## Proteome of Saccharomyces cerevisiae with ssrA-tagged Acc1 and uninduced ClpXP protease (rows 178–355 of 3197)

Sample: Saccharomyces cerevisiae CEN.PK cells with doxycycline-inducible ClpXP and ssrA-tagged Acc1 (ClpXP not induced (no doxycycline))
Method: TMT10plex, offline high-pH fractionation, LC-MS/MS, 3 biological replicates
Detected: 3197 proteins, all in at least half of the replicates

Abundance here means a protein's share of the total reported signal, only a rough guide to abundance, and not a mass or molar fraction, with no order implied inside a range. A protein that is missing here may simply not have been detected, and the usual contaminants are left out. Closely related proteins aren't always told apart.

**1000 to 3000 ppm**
gene	description
ADE17	Bifunctional purine biosynthesis protein ADE17
ADE3	C-1-tetrahydrofolate synthase, cytoplasmic
ARG5,6	Protein ARG5,6, mitochondrial
ARO4	Phospho-2-dehydro-3-deoxyheptonate aldolase, tyrosine-inhibited
CBF5	H/ACA ribonucleoprotein complex subunit CBF5
CHO2	Phosphatidylethanolamine N-methyltransferase
CYS4	Cystathionine beta-synthase
DAK1	Dihydroxyacetone kinase 1
DIP2	U3 small nucleolar RNA-associated protein 12
ENO2	Enolase 2
FUN12	Eukaryotic translation initiation factor 5B
HOM2	Aspartate-semialdehyde dehydrogenase
HSP60	Heat shock protein 60, mitochondrial
IDP1	Isocitrate dehydrogenase [NADP], mitochondrial
MET16	Phosphoadenosine phosphosulfate reductase
OYE2	NADPH dehydrogenase 2
PDC1	Pyruvate decarboxylase isozyme 1
RPN2	26S proteasome regulatory subunit RPN2
SES1	Serine--tRNA ligase, cytoplasmic
SPT6	Transcription elongation factor SPT6
SUP45	Eukaryotic peptide chain release factor subunit 1
TIM44	Mitochondrial import inner membrane translocase subunit TIM44
UTP10	U3 small nucleolar RNA-associated protein 10
YCF1	Metal resistance protein YCF1
YHM2	Citrate/oxoglutarate carrier protein
ZWF1	Glucose-6-phosphate 1-dehydrogenase

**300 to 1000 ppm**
gene	protein_name
AAT2	Aspartate aminotransferase, cytoplasmic
ABF2	ARS-binding factor 2, mitochondrial
ACO1	Aconitate hydratase, mitochondrial
ADE13	Adenylosuccinate lyase
ARG4	Argininosuccinate lyase
ARG8	Acetylornithine aminotransferase, mitochondrial
ATP1	ATP synthase subunit alpha, mitochondrial
BNA6	Nicotinate-nucleotide pyrophosphorylase [carboxylating]
CAM1	Elongation factor 1-gamma 1
CCT3	T-complex protein 1 subunit gamma
CCT4	T-complex protein 1 subunit delta
CDC12	Cell division control protein 12
CHC1	Clathrin heavy chain
CIC1	Proteasome-interacting protein CIC1
CRP1	Cruciform DNA-recognizing protein 1
CTP1	Tricarboxylate transport protein
CTR9	RNA polymerase-associated protein CTR9
DBP3	ATP-dependent RNA helicase DBP3
DED1	ATP-dependent RNA helicase DED1
DPM1	Dolichol-phosphate mannosyltransferase
ECM33	Cell wall protein ECM33
EGD1	Nascent polypeptide-associated complex subunit beta-1
EMG1	Ribosomal RNA small subunit methyltransferase NEP1
ENP1	Essential nuclear protein 1
ERG10	Acetyl-CoA acetyltransferase
ERO1	Endoplasmic oxidoreductin-1
FAA1	Long-chain-fatty-acid--CoA ligase 1
FBA1	Fructose-bisphosphate aldolase
FKS1	1,3-beta-glucan synthase component FKS1
GAS1	1,3-beta-glucanosyltransferase GAS1
GAS3	Probable 1,3-beta-glucanosyltransferase GAS3
GCV2	Glycine dehydrogenase (decarboxylating), mitochondrial
GIS2	Zinc finger protein GIS2
GLO3	ADP-ribosylation factor GTPase-activating protein GLO3
GLR1	Glutathione reductase
GSH2	Glutathione synthetase GSH2
HAS1	ATP-dependent RNA helicase HAS1
HEK2	Heterogeneous nuclear rnp K-like protein 2
HGH1	Protein HGH1
HOM3	Aspartokinase
HSC82	ATP-dependent molecular chaperone HSC82
HSP78	Heat shock protein 78, mitochondrial
HXT3	Low-affinity glucose transporter HXT3
HYR1	Glutathione peroxidase-like peroxiredoxin HYR1
IDH2	Isocitrate dehydrogenase [NAD] subunit 2, mitochondrial
ILV3	Dihydroxy-acid dehydratase, mitochondrial
INO1	Inositol-3-phosphate synthase
LSP1	Sphingolipid long chain base-responsive protein LSP1
LYS1	Saccharopine dehydrogenase [NAD(+), L-lysine-forming]
MAE1	NAD-dependent malic enzyme, mitochondrial
MCK1	Protein kinase MCK1
MDM20	N-terminal acetyltransferase B complex subunit MDM20
MET14	Adenylyl-sulfate kinase
MET22	3'(2'),5'-bisphosphate nucleotidase
MET3	Sulfate adenylyltransferase
MIR1	Mitochondrial phosphate carrier protein
MNN9	Mannan polymerase complexes subunit MNN9
MSS116	ATP-dependent RNA helicase MSS116, mitochondrial
MTR4	ATP-dependent RNA helicase DOB1
MYO2	Myosin-2
NDE1	External NADH-ubiquinone oxidoreductase 1, mitochondrial
NIC96	Nucleoporin NIC96
NOG2	Nucleolar GTP-binding protein 2
NOP13	Nucleolar protein 13
NOP14	Nucleolar complex protein 14
NOP4	Nucleolar protein 4
NOP9	Nucleolar protein 9
NUP188	Nucleoporin NUP188
NUP2	Nucleoporin NUP2
ODC2	Mitochondrial 2-oxodicarboxylate carrier 2
PDA1	Pyruvate dehydrogenase E1 component subunit alpha, mitochondrial
PIM1	Lon protease homolog, mitochondrial
PMT2	Dolichyl-phosphate-mannose--protein mannosyltransferase 2
POL5	rDNA transcriptional regulator POL5
PPT1	Serine/threonine-protein phosphatase T
PRE10	Probable proteasome subunit alpha type-7
PRE5	Proteasome subunit alpha type-6
PRP43	Pre-mRNA-splicing factor ATP-dependent RNA helicase PRP43
PRS3	Ribose-phosphate pyrophosphokinase 3
PYC2	Pyruvate carboxylase 2
RCK2	Serine/threonine-protein kinase RCK2
RNA1	Ran GTPase-activating protein 1
RPA135	DNA-directed RNA polymerase I subunit RPA135
RPA34	DNA-directed RNA polymerase I subunit RPA34
RPB2	DNA-directed RNA polymerase II subunit RPB2
RPL19A	Large ribosomal subunit protein eL19A
RPL36B	Large ribosomal subunit protein eL36B
RPL37B	Large ribosomal subunit protein eL37B
RPL42A	Large ribosomal subunit protein eL42A
RPL4A	Large ribosomal subunit protein uL4A
RPN5	26S proteasome regulatory subunit RPN5
RPN7	26S proteasome regulatory subunit RPN7
RPO21	DNA-directed RNA polymerase II subunit RPB1
RPS12	Small ribosomal subunit protein eS12
RPS29A	Small ribosomal subunit protein uS14A
RPS29B	Small ribosomal subunit protein uS14B
RPS7B	Small ribosomal subunit protein eS7B
RPT2	26S proteasome regulatory subunit 4 homolog
RPT6	26S proteasome regulatory subunit 8 homolog
RRP9	Ribosomal RNA-processing protein 9
RSN1	Uncharacterized protein RSN1
RTN1	Reticulon-like protein 1
SBP1	Single-stranded nucleic acid-binding protein
SCL1	Proteasome subunit alpha type-1
SEC18	Vesicular-fusion protein SEC18
SEC21	Coatomer subunit gamma
SEC26	Coatomer subunit beta
SEC27	Coatomer subunit beta'
SEC4	Ras-related protein SEC4
SEC63	Protein translocation protein SEC63
SHB17	Sedoheptulose 1,7-bisphosphatase
SHE10	Outer spore wall assembly protein SHE10
SHM1	Serine hydroxymethyltransferase, mitochondrial
SLA1	Actin cytoskeleton-regulatory complex protein SLA1
SPB1	27S pre-rRNA (guanosine(2922)-2'-O)-methyltransferase
SPT16	FACT complex subunit SPT16
SPT5	Transcription elongation factor SPT5
SSM4	ERAD-associated E3 ubiquitin-protein ligase DOA10
SSS1	Protein transport protein SSS1
SSZ1	Ribosome-associated complex subunit SSZ1
STE24	CAAX prenyl protease 1
STT3	Dolichyl-diphosphooligosaccharide--protein glycosyltransferase subunit STT3
SUI3	Eukaryotic translation initiation factor 2 subunit beta
TCP1	T-complex protein 1 subunit alpha
THR4	Threonine synthase
TIF3	Eukaryotic translation initiation factor 4B
TIF4632	Eukaryotic initiation factor 4F subunit p130
TIF5	Eukaryotic translation initiation factor 5
TOM1	E3 ubiquitin-protein ligase TOM1
TPD3	Protein phosphatase PP2A regulatory subunit A
TRA1	SAGA complex/NuA4 acetyltransferase complex subunit TRA1
TRM1	tRNA (guanine(26)-N(2))-dimethyltransferase, mitochondrial
TRP3	Multifunctional tryptophan biosynthesis protein
TRR1	Thioredoxin reductase 1
TUP1	General transcriptional corepressor TUP1
URA3	Orotidine 5'-phosphate decarboxylase
URA6	Uridylate kinase
URB1	Nucleolar pre-ribosomal-associated protein 1
VIP1	Inositol hexakisphosphate and diphosphoinositol-pentakisphosphate kinase
VMA10	V-type proton ATPase subunit G
VMA13	V-type proton ATPase subunit H
VPH1	V-type proton ATPase subunit a, vacuolar isoform
VPS1	Vacuolar protein sorting-associated protein 1
VTC4	Vacuolar transporter chaperone complex subunit 4
WBP1	Dolichyl-diphosphooligosaccharide--protein glycosyltransferase subunit WBP1
YDJ1	Mitochondrial protein import protein MAS5
YER156C	MYG1 protein YER156C
YIP3	Prenylated Rab acceptor 1
YMR027W	Damage-control phosphatase YMR027W
YNL247W	Cysteine--tRNA ligase
YPL225W	Protein PBDC1 homolog
YTA12	Mitochondrial inner membrane m-AAA protease component YTA12